## Saccharomyces cerevisiae HTB1, Histone H2B.1 [P02293]

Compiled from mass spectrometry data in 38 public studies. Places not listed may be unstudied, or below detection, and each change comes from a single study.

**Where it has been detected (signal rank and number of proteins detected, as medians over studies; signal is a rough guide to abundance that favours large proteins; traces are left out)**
• cultured cells | #180 of 3000 (31 studies, middle half 130 to 300)

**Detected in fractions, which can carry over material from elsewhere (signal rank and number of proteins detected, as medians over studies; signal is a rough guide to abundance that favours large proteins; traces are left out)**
• cultured cells, chromatin | #2 of 4300 (2 studies, 2 to 3)
• cultured cells, nucleus | #140 of 3400 (2 studies, 1 to 280)
• cultured cells, vacuolar membrane | #210 of 2600 (1 study)
• cultured cells, carbonate-washed membranes | #650 of 2900 (1 study)
• cultured cells, crude membranes | #750 of 3500 (1 study)

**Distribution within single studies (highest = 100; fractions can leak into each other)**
• fractions of cultured cells: carbonate-washed membranes 100, crude membranes 91, whole 60, ER membranes, Rtn1 immunoisolation 30
• fractions of cultured cells: 100 kDa filter retentate 100, 30 kDa filter retentate 4

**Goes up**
• nitrogen limitation (C/N 30) vs carbon limitation, in Saccharomyces cerevisiae chemostat cultures at dilution rate 0.2 per hour: 2-fold (n=2)
• nitrogen limitation (C/N 50) vs carbon limitation, in Saccharomyces cerevisiae chemostat cultures at dilution rate 0.2 per hour: 2.8-fold (n=2)
• nitrogen limitation (C/N 115) vs carbon limitation, in Saccharomyces cerevisiae chemostat cultures at dilution rate 0.2 per hour: 3.7-fold (n=2)

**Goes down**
• Zeocin vs untreated, in wild-type cells, in chromatin fraction of alpha-factor G1-arrested Saccharomyces cerevisiae cells: 4.1-fold (n=3)
• Q97-GFP vs Q25-GFP expression for 4.5 h in GAL-Mia40 cells, in NP-40-soluble fraction of Saccharomyces cerevisiae cells: 1.4-fold (n=3)
• desiccated and rehydrated soluble fraction vs total lysate, in clarified lysate of Saccharomyces cerevisiae BY4742 cells from log-phase culture: 1.5-fold (n=3)

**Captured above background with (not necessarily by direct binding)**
• Sgo1-FLAG pull-down vs untagged control, in anti-FLAG pull-downs of Sgo1-6His-3FLAG from benomyl-arrested Saccharomyces cerevisiae cells vs anti-FLAG pull-downs of untagged Sgo1 from benomyl-arrested Saccharomyces cerevisiae cells: 5.5-fold (n=5)

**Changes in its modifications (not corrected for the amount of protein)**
• T129 phosphorylation (P02293): nocodazole mitotic arrest (90 min) vs early S-phase (30 min) after release from G1, in W303 Saccharomyces cerevisiae cells synchronized in G1 with alpha factor and released: 2-fold higher (n=3)